tcyB, L-cystine transport system permease protein TcyB in Bacillus subtilis

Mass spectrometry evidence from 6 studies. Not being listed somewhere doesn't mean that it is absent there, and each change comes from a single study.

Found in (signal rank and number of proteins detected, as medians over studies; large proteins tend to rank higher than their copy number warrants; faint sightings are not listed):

- cultured cells [no. 890 of 1700 (2 studies, 820 to 970)]
- spores [no. 1000 of 1800 (1 study)]

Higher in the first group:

- ymcA deletion vs wild type, before heat shock, in Bacillus subtilis cultures grown in LB medium at 37 °C: quantified only in ymcA 0 min (n=3)

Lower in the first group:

- 3% ethanol (60 min) vs untreated, in Bacillus subtilis PY79 wild-type cells: 1.8-fold (n=3)
- 3% ethanol (60 min) vs untreated, in rsbRA/rsbS stop-codon strain, in Bacillus subtilis PY79 cells with stop codons in rsbRA and rsbS and deletion of other stressosome components: quantified only in Stop untreated (n=3)
- 20 h vs 8 h of biofilm growth, in pellicle biofilm of Bacillus subtilis NCIB 3610: 3.4-fold (n=3)
- 32 h vs 8 h of biofilm growth, in pellicle biofilm of Bacillus subtilis NCIB 3610: 2.9-fold (n=3)